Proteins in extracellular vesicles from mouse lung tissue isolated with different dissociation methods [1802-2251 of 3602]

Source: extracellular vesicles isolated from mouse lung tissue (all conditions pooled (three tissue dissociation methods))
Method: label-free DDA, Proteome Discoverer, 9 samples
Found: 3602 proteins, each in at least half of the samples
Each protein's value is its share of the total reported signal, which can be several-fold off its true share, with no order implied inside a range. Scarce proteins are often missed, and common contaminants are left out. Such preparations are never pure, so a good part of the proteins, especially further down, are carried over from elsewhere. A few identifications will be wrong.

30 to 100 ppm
Actin-related protein 10 (Actr10) [Q9QZB7]
GTP:AMP phosphotransferase AK3, mitochondrial (Ak3) [Q9WTP7]
Delta-aminolevulinic acid dehydratase (Alad) [P10518]
AP-3 complex subunit sigma-1 (Ap3s1) [Q9DCR2]
Rho guanine nucleotide exchange factor 18 (Arhgef18) [Q6P9R4]
AT-rich interactive domain-containing protein 1B (Arid1b) [E9Q4N7]
Cysteine protease ATG4B (Atg4b) [Q8BGE6]
Ataxin-10 (Atxn10) [P28658]
Coiled-coil domain-containing protein 93 (Ccdc93) [Q7TQK5]
Cell division cycle protein 23 homolog (Cdc23) [Q8BGZ4]
Hsp90 co-chaperone Cdc37 (Cdc37) [Q61081]
Lipid scramblase CLPTM1L (Clptm1l) [Q8BXA5]
Calponin-1 (Cnn1) [Q08091]
Cordon-bleu protein-like 1 (Cobll1) [Q3UMF0]
COP9 signalosome complex subunit 5 (Cops5) [O35864]
COP9 signalosome complex subunit 7a (Cops7a) [Q9CZ04]
Coactosin-like protein (Cotl1) [Q9CQI6]
Carnitine O-acetyltransferase (Crat) [P47934]
Protein disulfide isomerase Creld2 (Creld2) [Q9CYA0]
Deoxyribose-phosphate aldolase (Dera) [Q91YP3]
EGF-like and EMI domain-containing protein 1 (Egfem1) [Q8C088]
Eukaryotic translation initiation factor 6 (Eif6) [O55135]
Echinoderm microtubule-associated protein-like 1 (Eml1) [Q05BC3]
Ectonucleotide pyrophosphatase/phosphodiesterase family member 3 (Enpp3) [Q6DYE8]
Epidermal growth factor receptor kinase substrate 8-like protein 1 (Eps8l1) [Q8R5F8]
Epidermal growth factor receptor kinase substrate 8-like protein 2 (Eps8l2) [Q99K30]
Prothrombin (F2) [P19221]
Acyl-CoA 6-desaturase (Fads2) [Q9Z0R9]
Phenylalanine--tRNA ligase alpha subunit (Farsa) [Q8C0C7]
1,4-alpha-glucan-branching enzyme (Gbe1) [Q9D6Y9]
GDP-mannose 4,6 dehydratase (Gmds) [Q8K0C9]
Golgi pH regulator (Gpr89) [Q8BS95]
Histone deacetylase 2 (Hdac2) [P70288]
E3 ubiquitin-protein ligase HECTD3 (Hectd3) [Q3U487]
Heterogeneous nuclear ribonucleoprotein F (Hnrnpf) [Q9Z2X1]
Interleukin-1 receptor accessory protein (Il1rap) [Q61730]
Inositol monophosphatase 1 (Impa1) [O55023]
Kininogen-1 (Kng1) [O08677]
Endoplasmic reticulum junction formation protein lunapark (Lnpk) [Q7TQ95]
Lon protease homolog, mitochondrial (Lonp1) [Q8CGK3]
Low-density lipoprotein receptor-related protein 4 (Lrp4) [Q8VI56]
NADP-dependent malic enzyme (Me1) [P06801]
Methyl-CpG-binding protein 2 (Mecp2) [Q9Z2D6]
Protein MEMO1 (Memo1) [Q91VH6]
Alpha-1,6-mannosyl-glycoprotein 2-beta-N-acetylglucosaminyltransferase (Mgat2) [Q921V5]
[F-actin]-monooxygenase MICAL1 (Mical1) [Q8VDP3]
Ubiquitin carboxyl-terminal hydrolase MINDY-2 (Mindy2) [Q6PDI6]
C-type mannose receptor 2 (Mrc2) [Q64449]
Serine/threonine-protein kinase mTOR (Mtor) [Q9JLN9]
7-methylguanosine phosphate-specific 5'-nucleotidase (Nt5c3b) [Q3UFY7]
Phosphatidylethanolamine-binding protein 1 (Pebp1) [P70296]
Phosphoribosylformylglycinamidine synthase (Pfas) [Q5SUR0]
14 kDa phosphohistidine phosphatase (Phpt1) [Q9DAK9]
GPI alpha-1,2-mannosyltransferase 3 (Pigb) [Q9JJQ0]
Phosphatidylinositol 3-kinase regulatory subunit alpha (Pik3r1) [P26450]
Phosphatidylinositol 5-phosphate 4-kinase type-2 alpha (Pip4k2a) [O70172]
Plexin-C1 (Plxnc1) [Q9QZC2]
Liprin-beta-1 (Ppfibp1) [Q8C8U0]
Peptidyl-prolyl cis-trans isomerase G (Ppig) [A2AR02]
Protein phosphatase 1 regulatory subunit 7 (Ppp1r7) [Q3UM45]
Serine/threonine-protein phosphatase 2A 56 kDa regulatory subunit alpha isoform (Ppp2r5a) [Q6PD03]
Phosphoribosyl pyrophosphate synthase-associated protein 2 (Prpsap2) [Q8R574]
Proteasome assembly chaperone 2 (Psmg2) [Q9EST4]
Prostaglandin reductase 2 (Ptgr2) [Q8VDQ1]
Ras-related protein Rab-23 (Rab23) [P35288]
Protein RCC2 (Rcc2) [Q8BK67]
Epithelial sodium channel subunit beta (Scnn1b) [Q9WU38]
Stromal cell-derived factor 2 (Sdf2) [Q9DCT5]
Protein transport protein Sec23A (Sec23a) [Q01405]
Antithrombin-III (Serpinc1) [P32261]
Solute carrier family 12 member 6 (Slc12a6) [Q924N4]
Mitochondrial 2-oxoglutarate/malate carrier protein (Slc25a11) [Q9CR62]
Solute carrier family 2, facilitated glucose transporter member 1 (Slc2a1) [P17809]
E3 ubiquitin-protein ligase CHIP (Stub1) [Q9WUD1]
Syntaxin-12 (Stx12) [Q9ER00]
Succinate--CoA ligase [GDP-forming] subunit beta, mitochondrial (Suclg2) [Q9Z2I8]
Transgelin (Tagln) [P37804]
Thrombospondin-1 (Thbs1) [P35441]
Torsin-1B (Tor1b) [Q9ER41]
Translationally-controlled tumor protein (Tpt1) [P63028]
Trafficking protein particle complex subunit 6B (Trappc6b) [Q9D289]
Ubiquitin carboxyl-terminal hydrolase 4 (Usp4) [P35123]
Vitronectin (Vtn) [P29788]
WD repeat and FYVE domain-containing protein 1 (Wdfy1) [E9Q4P1]
Exportin-6 (Xpo6) [Q924Z6]
Exportin-7 (Xpo7) [Q9EPK7]

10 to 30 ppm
Broad substrate specificity ATP-binding cassette transporter ABCG2 (Abcg2) [Q7TMS5]
Medium-chain specific acyl-CoA dehydrogenase, mitochondrial (Acadm) [P45952]
Peroxisomal acyl-coenzyme A oxidase 1 (Acox1) [Q9R0H0]
Medium-chain acyl-CoA ligase ACSF2, mitochondrial (Acsf2) [Q8VCW8]
Adenylate cyclase type 9 (Adcy9) [P51830]
Alpha-adducin (Add1) [Q9QYC0]
Adipocyte enhancer-binding protein 1 (Aebp1) [Q640N1]
1-acyl-sn-glycerol-3-phosphate acyltransferase alpha (Agpat1) [O35083]
Alkyldihydroxyacetonephosphate synthase, peroxisomal (Agps) [Q8C0I1]
Androgen-induced gene 1 protein (Aig1) [Q9D8B1]
Aminoacyl tRNA synthase complex-interacting multifunctional protein 2 (Aimp2) [Q8R010]
A-kinase anchor protein 7 isoform gamma (Akap7) [Q7TN79]
Retinal dehydrogenase 2 (Aldh1a2) [Q62148]
Dolichyl pyrophosphate Glc1Man9GlcNAc2 alpha-1,3-glucosyltransferase (Alg8) [Q6P8H8]
Serine/threonine-protein phosphatase 6 regulatory ankyrin repeat subunit B (Ankrd44) [B2RXR6]
Acidic leucine-rich nuclear phosphoprotein 32 family member A (Anp32a) [O35381]
Anthrax toxin receptor 1 (Antxr1) [Q9CZ52]
Annexin A9 (Anxa9) [Q9JHQ0]
AP-1 complex subunit sigma-2 (Ap1s2) [Q9DB50]
Amyloid beta precursor like protein 2 (Aplp2) [Q06335]
DCC-interacting protein 13-alpha (Appl1) [Q8K3H0]
Rho GTPase-activating protein 44 (Arhgap44) [Q5SSM3]
Rho guanine nucleotide exchange factor 7 (Arhgef7) [Q9ES28]
ADP-ribosylation factor-like protein 1 (Arl1) [P61211]
ADP-ribosylation factor-like protein 3 (Arl3) [Q9WUL7]
Argininosuccinate lyase (Asl) [Q91YI0]
Tether containing UBX domain for GLUT4 (Aspscr1) [Q8VBT9]
Endoplasmic reticulum transmembrane helix translocase (Atp13a1) [Q9EPE9]
Probable phospholipid-transporting ATPase IIA (Atp9a) [O70228]
Attractin-like protein 1 (Atrnl1) [Q6A051]
Beta-1,4 N-acetylgalactosaminyltransferase 1 (B4galnt1) [Q09200]
Beta-1,4-galactosyltransferase 1 (B4galt1) [P15535]
BBSome complex member BBS7 (Bbs7) [Q8K2G4]
Branched-chain-amino-acid aminotransferase, mitochondrial (Bcat2) [O35855]
BRCA2 and CDKN1A-interacting protein (Bccip) [Q9CWI3]
Biglycan (Bgn) [P28653]
BCL2/adenovirus E1B 19 kDa protein-interacting protein 2 (Bnip2) [O54940]
BPI fold-containing family A member 1 (Bpifa1) [P97361]
BRO1 domain-containing protein BROX (Brox) [Q8K2Q7]
Glycoprotein-N-acetylgalactosamine 3-beta-galactosyltransferase 1 (C1galt1) [Q9JJ06]
Calcium/calmodulin-dependent protein kinase type 1 (Camk1) [Q91YS8]
N-acetylneuraminate (7)9-O-acetyltransferase (Casd1) [Q7TN73]
Coiled-coil and C2 domain-containing protein 1B (Cc2d1b) [Q8BRN9]
Cell cycle and apoptosis regulator protein 2 (Ccar2) [Q8VDP4]
Coiled-coil domain-containing protein 22 (Ccdc22) [Q9JIG7]
Cholecystokinin receptor type A (Cckar) [O08786]
CCN family member 2 (Ccn2) [P29268]
CD180 antigen (Cd180) [Q62192]
Macrosialin (Cd68) [P31996]
Cadherin-13 (Cdh13) [Q9WTR5]
Cyclin-dependent kinase 6 (Cdk6) [Q64261]
Phosphatidate cytidylyltransferase 1 (Cds1) [P98191]
Ceramide synthase 4 (Cers4) [Q9D6J1]
Chromodomain-helicase-DNA-binding protein 4 (Chd4) [Q6PDQ2]
Charged multivesicular body protein 1a (Chmp1a) [Q921W0]
Charged multivesicular body protein 6 (Chmp6) [P0C0A3]
Cholinephosphotransferase 1 (Chpt1) [Q8C025]
Cytoskeleton-associated protein 5 (Ckap5) [A2AGT5]
Claudin domain-containing protein 1 (Cldnd1) [Q9CQX5]
C-type lectin domain family 2 member D (Clec2d) [Q91V08]
N-acylneuraminate cytidylyltransferase (Cmas) [Q99KK2]
Metal transporter CNNM3 (Cnnm3) [Q32NY4]
CCR4-NOT transcription complex subunit 9 (Cnot9) [Q9JKY0]
Conserved oligomeric Golgi complex subunit 6 (Cog6) [Q8R3I3]
Collagen alpha-1(XII) chain (Col12a1) [Q60847]
COP9 signalosome complex subunit 4 (Cops4) [O88544]
Oxygen-dependent coproporphyrinogen-III oxidase, mitochondrial (Cpox) [P36552]
Carnitine O-palmitoyltransferase 1, muscle isoform (Cpt1b) [Q924X2]
Cysteine-rich protein 1 (Crip1) [P63254]
Alpha-crystallin B chain (Cryab) [P23927]
Chondroitin sulfate N-acetylgalactosaminyltransferase 2 (Csgalnact2) [Q8C1F4]
Cystatin-B (Cstb) [Q62426]
CTD nuclear envelope phosphatase 1 (Ctdnep1) [Q3TP92]
Cullin-3 (Cul3) [Q9JLV5]
Cytochrome P450 4V2 (Cyp4v2) [Q9DBW0]
Death-associated protein kinase 2 (Dapk2) [Q8VDF3]
N(G),N(G)-dimethylarginine dimethylaminohydrolase 1 (Ddah1) [Q9CWS0]
Discoidin domain-containing receptor 2 (Ddr2) [Q62371]
Probable ATP-dependent RNA helicase DDX17 (Ddx17) [Q501J6]
DENN domain-containing protein 10 (Dennd10) [Q9D8N2]
7-dehydrocholesterol reductase (Dhcr7) [O88455]
Dehydrogenase/reductase SDR family member 4 (Dhrs4) [Q99LB2]
Exosome complex exonuclease RRP44 (Dis3) [Q9CSH3]
DIS3-like exonuclease 2 (Dis3l2) [Q8CI75]
Dedicator of cytokinesis protein 5 (Dock5) [B2RY04]
Dipeptidyl peptidase 9 (Dpp9) [Q8BVG4]
E3 ubiquitin-protein ligase DTX3L (Dtx3l) [Q3UIR3]
Dynein light chain 2, cytoplasmic (Dynll2) [Q9D0M5]
ER degradation-enhancing alpha-mannosidase-like protein 3 (Edem3) [Q2HXL6]
Selenocysteine-specific elongation factor (Eefsec) [Q9JHW4]
Elongation factor-like GTPase 1 (Efl1) [Q8C0D5]
Etoposide-induced protein 2.4 (Ei24) [Q61070]
Eukaryotic translation initiation factor 1A (Eif1a) [Q60872]
Eukaryotic translation initiation factor 1A, X-chromosomal (Eif1ax) [Q8BMJ3]
Eukaryotic translation initiation factor 3 subunit K (Eif3k) [Q9DBZ5]
Eukaryotic translation initiation factor 4 gamma 1 (Eif4g1) [Q6NZJ6]
Eukaryotic translation initiation factor 5 (Eif5) [P59325]
Eukaryotic translation initiation factor 5B (Eif5b) [Q05D44]
Engulfment and cell motility protein 1 (Elmo1) [Q8BPU7]
Epithelial membrane protein 2 (Emp2) [O88662]
Ectonucleotide pyrophosphatase/phosphodiesterase family member 1 (Enpp1) [P06802]
Band 4.1-like protein 3 (Epb41l3) [Q9WV92]
Erbin (Erbin) [Q80TH2]
Erlin-1 (Erlin1) [Q91X78]
Exocyst complex component 3-like protein 4 (Exoc3l4) [Q6DIA2]
Exocyst complex component 5 (Exoc5) [Q3TPX4]
Exocyst complex component 6B (Exoc6b) [A6H5Z3]
Exostosin-2 (Ext2) [P70428]
FAS-associated factor 2 (Faf2) [Q3TDN2]
Protein FAM3C (Fam3c) [Q91VU0]
Protein FAM91A1 (Fam91a1) [Q3UVG3]
F-box only protein 4 (Fbxo4) [Q8CHQ0]
Fumarate hydratase, mitochondrial (Fh) [P97807]
FHF complex subunit HOOK interacting protein 2A (Fhip2a) [Q8CDM8]
Filamin-C (Flnc) [Q8VHX6]
Ketosamine-3-kinase (Fn3krp) [Q8K274]
Protein farnesyltransferase subunit beta (Fntb) [Q8K2I1]
Extracellular matrix organizing protein FRAS1 (Fras1) [Q80T14]
FERM domain-containing protein 8 (Frmd8) [Q3UFK8]
Lysosomal alpha-glucosidase (Gaa) [P70699]
Neuromodulin (Gap43) [P06837]
Gem-associated protein 5 (Gemin5) [Q8BX17]
GDP-L-fucose synthase (Gfus) [P23591]
ARF GTPase-activating protein GIT2 (Git2) [Q9JLQ2]
Guanine nucleotide-binding protein-like 1 (Gnl1) [P36916]
Golgin subfamily A member 7 (Golga7) [Q91W53]
Golgi membrane protein 1 (Golm1) [Q91XA2]
Glycerol-3-phosphate dehydrogenase 1-like protein (Gpd1l) [Q3ULJ0]
Glutathione peroxidase 3 (Gpx3) [P46412]
Glutathione peroxidase 7 (Gpx7) [Q99LJ6]
Probable glutathione peroxidase 8 (Gpx8) [Q9D7B7]
G protein-coupled receptor kinase 5 (Grk5) [Q8VEB1]
PTB domain-containing engulfment adapter protein 1 (Gulp1) [Q8K2A1]
Interferon-induced very large GTPase 1 (Gvin1) [Q80SU7]
Histone H3.2 (H3c2) [P84228]
Histidine--tRNA ligase, cytoplasmic (Hars1) [Q61035]
Beta-hexosaminidase subunit beta (Hexb) [P20060]
Histamine N-methyltransferase (Hnmt) [Q91VF2]
Heterogeneous nuclear ribonucleoprotein L-like (Hnrnpll) [Q921F4]
Homeodomain-only protein (Hopx) [Q8R1H0]
Heterochromatin protein 1-binding protein 3 (Hp1bp3) [Q3TEA8]
Heat shock 70 kDa protein 13 (Hspa13) [Q8BM72]
Hyccin (Hycc1) [Q6P9N1]
Isoleucine--tRNA ligase, mitochondrial (Iars2) [Q8BIJ6]
Isocitrate dehydrogenase [NAD] subunit gamma 1, mitochondrial (Idh3g) [P70404]
Intraflagellar transport protein 81 homolog (Ift81) [O35594]
Immunoglobulin superfamily member 3 (Igsf3) [Q6ZQA6]
Inhibitor of nuclear factor kappa-B kinase-interacting protein (Ikbip) [Q9DBZ1]
Interleukin-18 receptor 1 (Il18r1) [Q61098]
Inosine-5'-monophosphate dehydrogenase 2 (Impdh2) [P24547]
Importin-4 (Ipo4) [Q8VI75]
IQ motif and SEC7 domain-containing protein 1 (Iqsec1) [Q8R0S2]
Isochorismatase domain-containing protein 1 (Isoc1) [Q91V64]
Inosine triphosphate pyrophosphatase (Itpa) [Q9D892]
KN motif and ankyrin repeat domain-containing protein 2 (Kank2) [Q8BX02]
Lysine-specific histone demethylase 1A (Kdm1a) [Q6ZQ88]
Dyslexia-associated protein KIAA0319-like protein (Kiaa0319l) [Q8K135]
Uncharacterized protein KIAA2013 (Kiaa2013) [Q91X21]
Kinesin light chain 2 (Klc2) [O88448]
Importin subunit alpha-3 (Kpna4) [O35343]
Trans-L-3-hydroxyproline dehydratase (L3hypdh) [Q9CXA2]
LanC-like protein 2 (Lancl2) [Q9JJK2]
Hormone-sensitive lipase (Lipe) [P54310]
LON peptidase N-terminal domain and RING finger protein 1 (Lonrf1) [D3YY23]
Luc7-like protein 3 (Luc7l3) [Q5SUF2]
Core histone macro-H2A.2 (Macroh2a2) [Q8CCK0]
E3 ubiquitin-protein transferase MAEA (Maea) [Q4VC33]
Protein mago nashi homolog 2 (Magohb) [Q9CQL1]
Mannosyl-oligosaccharide 1,2-alpha-mannosidase IB (Man1a2) [P39098]
Lysosomal alpha-mannosidase (Man2b1) [O09159]
Mitogen-activated protein kinase kinase kinase kinase 4 (Map4k4) [P97820]
Methionine aminopeptidase 2 (Metap2) [O08663]
Major facilitator superfamily domain-containing protein 10 (Mfsd10) [Q9D2V8]
Alpha-1,3-mannosyl-glycoprotein 2-beta-N-acetylglucosaminyltransferase (Mgat1) [P27808]
Transport and Golgi organization protein 1 homolog (Mia3) [Q8BI84]
ER membrane protein complex subunit 5 (Mmgt1) [Q8K273]
Matrix metalloproteinase-9 (Mmp9) [P41245]
MOB kinase activator 1B (Mob1b) [Q8BPB0]
Motile sperm domain-containing protein 2 (Mospd2) [Q9CWP6]
Mitochondrial pyruvate carrier 2 (Mpc2) [Q9D023]
Ras-related protein M-Ras (Mras) [O08989]
Methylsterol monooxygenase 1 (Msmo1) [Q9CRA4]
Cytochrome b (Mt-Cyb) [P00158]
Cytochrome c oxidase subunit 1 (Mtco1) [P00397]
Phosphatidylinositol-3,5-bisphosphate 3-phosphatase MTMR2 (Mtmr2) [Q9Z2D1]
NADH-ubiquinone oxidoreductase chain 4 (Mtnd4) [P03911]
Myotrophin (Mtpn) [P62774]
Mucin-1 (Muc1) [Q02496]
Myb-binding protein 1A (Mybbp1a) [Q7TPV4]
Myosin-binding protein C, cardiac-type (Mybpc3) [O70468]
Unconventional myosin-Ie (Myo1e) [E9Q634]
Nicotinate phosphoribosyltransferase (Naprt) [Q8CC86]
Neurobeachin (Nbea) [Q9EPN1]
NADH dehydrogenase [ubiquinone] 1 alpha subcomplex subunit 13 (Ndufa13) [Q9ERS2]
Cytochrome c oxidase subunit NDUFA4 (Ndufa4) [Q62425]
NADH dehydrogenase [ubiquinone] 1 alpha subcomplex subunit 5 (Ndufa5) [Q9CPP6]
NADH dehydrogenase [ubiquinone] 1 beta subcomplex subunit 3 (Ndufb3) [Q9CQZ6]
NADH dehydrogenase [ubiquinone] iron-sulfur protein 8, mitochondrial (Ndufs8) [Q8K3J1]
LIM zinc-binding domain-containing Nebulette (Nebl) [Q9DC07]
NHL repeat-containing protein 2 (Nhlrc2) [Q8BZW8]
Nucleoside diphosphate kinase homolog 7 (Nme7) [Q9QXL8]
Glycylpeptide N-tetradecanoyltransferase 1 (Nmt1) [O70310]
Neurogenic locus notch homolog protein 2 (Notch2) [O35516]
Probable aminopeptidase NPEPL1 (Npepl1) [Q6NSR8]
Nucleophosmin (Npm1) [Q61937]
Nurim (Nrm) [Q8VC65]
Tudor-interacting repair regulator protein (Nudt16l1) [Q8VHN8]
UDP-N-acetylglucosamine--peptide N-acetylglucosaminyltransferase 110 kDa subunit (Ogt) [Q8CGY8]
Protein OS-9 (Os9) [Q8K2C7]
Oxysterol-binding protein-related protein 9 (Osbpl9) [A2A8Z1]
Osteoclast-stimulating factor 1 (Ostf1) [Q62422]
Succinyl-CoA:3-ketoacid coenzyme A transferase 1, mitochondrial (Oxct1) [Q9D0K2]
Protein kinase C and casein kinase II substrate protein 3 (Pacsin3) [Q99JB8]
Platelet-activating factor acetylhydrolase IB subunit alpha1 (Pafah1b3) [Q61205]
Bifunctional phosphoribosylaminoimidazole carboxylase/phosphoribosylaminoimidazole succinocarboxamide synthetase (Paics) [Q9DCL9]
Protein mono-ADP-ribosyltransferase PARP12 (Parp12) [Q8BZ20]
Beta-parvin (Parvb) [Q9ES46]
Phosphoenolpyruvate carboxykinase [GTP], mitochondrial (Pck2) [Q8BH04]
Ethanolamine-phosphate cytidylyltransferase (Pcyt2) [Q922E4]
Pyruvate dehydrogenase E1 component subunit alpha, somatic form, mitochondrial (Pdha1) [P35486]
Pyruvate dehydrogenase E1 component subunit beta, mitochondrial (Pdhb) [Q9D051]
Pyruvate dehydrogenase protein X component, mitochondrial (Pdhx) [Q8BKZ9]
PDZ and LIM domain protein 5 (Pdlim5) [Q8CI51]
Astrocytic phosphoprotein PEA-15 (Pea15) [Q62048]
Plasmanylethanolamine desaturase 1 (Peds1) [Q99LQ7]
Xaa-Pro dipeptidase (Pepd) [Q11136]
ATP-dependent 6-phosphofructokinase, muscle type (Pfkm) [P47857]
Glucose 1,6-bisphosphate synthase (Pgm2l1) [Q8CAA7]
Phosphoacetylglucosamine mutase (Pgm3) [Q9CYR6]
Phosphoglucomutase-like protein 5 (Pgm5) [Q8BZF8]
D-3-phosphoglycerate dehydrogenase (Phgdh) [Q61753]
Phosphatidylinositol 4-kinase beta (Pi4kb) [Q8BKC8]
Type 1 phosphatidylinositol 4,5-bisphosphate 4-phosphatase (Pip4p1) [Q3TWL2]
Polycystin-2 (Pkd2) [O35245]
Serine/threonine-protein kinase N2 (Pkn2) [Q8BWW9]
1-phosphatidylinositol 4,5-bisphosphate phosphodiesterase gamma-2 (Plcg2) [Q8CIH5]
Perilipin-3 (Plin3) [Q9DBG5]
N-fatty-acyl-amino acid synthase/hydrolase PM20D1 (Pm20d1) [Q8C165]
Phosphomannomutase 2 (Pmm2) [Q9Z2M7]
Peptidyl-prolyl cis-trans isomerase D (Ppid) [Q9CR16]
Serine/threonine-protein phosphatase 5 (Ppp5c) [Q60676]
Prolargin (Prelp) [Q9JK53]
cAMP-dependent protein kinase catalytic subunit alpha (Prkaca) [P05132]
Paraspeckle component 1 (Pspc1) [Q8R326]
Prostaglandin E synthase (Ptges) [Q9JM51]
Focal adhesion kinase 1 (Ptk2) [P34152]
Protein-tyrosine kinase 2-beta (Ptk2b) [Q9QVP9]
Tyrosine-protein phosphatase non-receptor type 13 (Ptpn13) [Q64512]
Tyrosine-protein phosphatase non-receptor type 21 (Ptpn21) [Q62136]
Receptor-type tyrosine-protein phosphatase alpha (Ptpra) [P18052]
Receptor-type tyrosine-protein phosphatase epsilon (Ptpre) [P49446]
Receptor-type tyrosine-protein phosphatase F (Ptprf) [A2A8L5]
Transcriptional regulator protein Pur-beta (Purb) [O35295]
Ras-related protein Rab-22A (Rab22a) [P35285]
Ras-related protein Rab-27A (Rab27a) [Q9ERI2]
Rab3 GTPase-activating protein non-catalytic subunit (Rab3gap2) [Q8BMG7]
Ras-associating and dilute domain-containing protein (Radil) [Q69Z89]
Ran-specific GTPase-activating protein (Ranbp1) [P34022]
Ran-binding protein 10 (Ranbp10) [Q6VN19]
Rap1 GTPase-GDP dissociation stimulator 1 (Rap1gds1) [E9Q912]
Ras-interacting protein 1 (Rasip1) [Q3U0S6]
Serine hydrolase RBBP9 (Rbbp9) [O88851]
Reticulocalbin-3 (Rcn3) [Q8BH97]
Transcription factor p65 (Rela) [Q04207]
RAB11-binding protein RELCH (Relch) [Q148V7]
RalBP1-associated Eps domain-containing protein 2 (Reps2) [Q80XA6]
Inactive rhomboid protein 2 (Rhbdf2) [Q80WQ6]
Rho-related GTP-binding protein RhoF (Rhof) [Q8BYP3]
Rho family-interacting cell polarization regulator 1 (Ripor1) [Q68FE6]
Ribonuclease T2-A (Rnaset2a) [C0HKG5]
RNA polymerase II-associated protein 1 (Rpap1) [Q80TE0]
Large ribosomal subunit protein eL13 (Rpl13) [P47963]
Large ribosomal subunit protein uL14 (Rpl23) [P62830]
Large ribosomal subunit protein eL28 (Rpl28) [P41105]
Large ribosomal subunit protein eL34 (Rpl34) [Q9D1R9]
Large ribosomal subunit protein uL6 (Rpl9) [P51410]
Small ribosomal subunit protein uS12 (Rps23) [P62267]
Small ribosomal subunit protein eS27 (Rps27) [Q6ZWU9]
Ribosomal protein S6 kinase alpha-1 (Rps6ka1) [P18653]
Radial spoke head protein 3 homolog B (Rsph3b) [Q9DA80]
RUN and FYVE domain-containing protein 1 (Rufy1) [Q8BIJ7]
Sphingosine 1-phosphate receptor 1 (S1pr1) [O08530]
Secretory carrier-associated membrane protein 1 (Scamp1) [Q8K021]
Sec1 family domain-containing protein 1 (Scfd1) [Q8BRF7]
Protein transport protein Sec61 subunit beta (Sec61b) [Q9CQS8]
Serine incorporator 5 (Serinc5) [Q8BHJ6]
Serine protease inhibitor A3K (Serpina3k) [P07759]
Sideroflexin-3 (Sfxn3) [Q91V61]
Adapter Sh3bgrl (Sh3bgrl) [Q9JJU8]
SH3 domain-binding protein 4 (Sh3bp4) [Q921I6]
Serine hydroxymethyltransferase, cytosolic (Shmt1) [P50431]
Signal-induced proliferation-associated protein 1 (Sipa1) [P46062]
S-phase kinase-associated protein 1 (Skp1) [Q9WTX5]
Solute carrier family 12 member 9 (Slc12a9) [Q99MR3]
Neutral amino acid transporter A (Slc1a4) [O35874]
Solute carrier family 2, facilitated glucose transporter member 4 (Slc2a4) [P14142]
Choline transporter-like protein 3 (Slc44a3) [Q921V7]
Band 3 anion transport protein (Slc4a1) [P04919]
Solute carrier family 22 member 18 (Slc67a1) [Q78KK3]
Sodium- and chloride-dependent taurine transporter (Slc6a6) [O35316]
Slit homolog 3 protein (Slit3) [Q9WVB4]
SWI/SNF-related matrix-associated actin-dependent regulator of chromatin subfamily A member 5 (Smarca5) [Q91ZW3]
Structural maintenance of chromosomes protein 1A (Smc1a) [Q9CU62]
Spermine synthase (Sms) [P97355]
Small nuclear ribonucleoprotein Sm D3 (Snrpd3) [P62320]
Sorting nexin-12 (Snx12) [O70493]
Sorting nexin-3 (Snx3) [O70492]
Sorting nexin-30 (Snx30) [Q8CE50]
Sorting nexin-4 (Snx4) [Q91YJ2]
Sorbitol dehydrogenase (Sord) [Q64442]
Testican-2 (Spock2) [Q9ER58]
Spermidine synthase (Srm) [Q64674]
Serine/arginine-rich splicing factor 1 (Srsf1) [Q6PDM2]
Lupus La protein homolog (Ssb) [P32067]
Stabilin-1 (Stab1) [Q8R4Y4]
Signal transducer and transcription activator 6 (Stat6) [P52633]
Metalloreductase STEAP3 (Steap3) [Q8CI59]
Serine/threonine-protein kinase 24 (Stk24) [Q99KH8]
Syntaxin-4 (Stx4) [P70452]
SUN domain-containing protein 1 (Sun1) [Q9D666]
Heterogeneous nuclear ribonucleoprotein Q (Syncrip) [Q7TMK9]
Nesprin-1 (Syne1) [Q6ZWR6]
Nesprin-2 (Syne2) [Q6ZWQ0]
TBC1 domain family member 10B (Tbc1d10b) [Q8BHL3]
TBC1 domain family member 15 (Tbc1d15) [Q9CXF4]
TBC1 domain family member 9B (Tbc1d9b) [Q5SVR0]
Tubulin-folding cofactor B (Tbcb) [Q9D1E6]
Testin (Tes) [P47226]
Talin-2 (Tln2) [Q71LX4]
Transmembrane and coiled-coil domains protein 2 (Tmcc2) [Q80W04]
Transmembrane emp24 domain-containing protein 3 (Tmed3) [Q78IS1]
Transmembrane protein 245 (Tmem245) [B1AZA5]
Thioredoxin-related transmembrane protein 4 (Tmx4) [Q8C0L0]
Torsin-1A-interacting protein 2 (Tor1aip2) [Q8BYU6]
Torsin-3A (Tor3a) [Q9ER38]
Tumor necrosis factor receptor type 1-associated DEATH domain protein (Tradd) [Q3U0V2]
Trafficking protein particle complex subunit 4 (Trappc4) [Q9ES56]
Trafficking protein particle complex subunit 5 (Trappc5) [Q9CQA1]
Trafficking protein particle complex subunit 9 (Trappc9) [Q3U0M1]
Tripartite motif-containing protein 3 (Trim3) [Q9R1R2]
Triple functional domain protein (Trio) [Q0KL02]
Pre-rRNA-processing protein TSR1 homolog (Tsr1) [Q5SWD9]
Transthyretin (Ttr) [P07309]
Tubulin alpha-8 chain (Tuba8) [Q9JJZ2]
Tubulin beta-3 chain (Tubb3) [Q9ERD7]
Thioredoxin-like protein 1 (Txnl1) [Q8CDN6]
Ubiquitin-like modifier-activating enzyme 6 (Uba6) [Q8C7R4]
NEDD8-conjugating enzyme Ubc12 (Ube2m) [P61082]
Ubiquitin-protein ligase E3A (Ube3a) [O08759]
UBX domain-containing protein 1 (Ubxn1) [Q922Y1]
Uridine-cytidine kinase-like 1 (Uckl1) [Q91YL3]
UDP-glucuronosyltransferase 1A7 (Ugt1a7) [Q6ZQM8]
Ubiquitin carboxyl-terminal hydrolase 14 (Usp14) [Q9JMA1]
Ubiquitin carboxyl-terminal hydrolase 46 (Usp46) [P62069]
Ubiquitin carboxyl-terminal hydrolase 47 (Usp47) [Q8BY87]
Protein VAC14 homolog (Vac14) [Q80WQ2]
Vesicle-associated membrane protein-associated protein A (Vapa) [Q9WV55]
Vacuolar protein sorting-associated protein 16 homolog (Vps16) [Q920Q4]
Vacuolar protein sorting-associated protein 45 (Vps45) [P97390]
Syndetin (Vps50) [Q8CI71]
WASH complex subunit 5 (Washc5) [Q8C2E7]
WD repeat-containing protein 13 (Wdr13) [Q91V09]
tRNA (34-2'-O)-methyltransferase regulator WDR6 (Wdr6) [Q99ME2]
Protein YIF1A (Yif1a) [Q91XB7]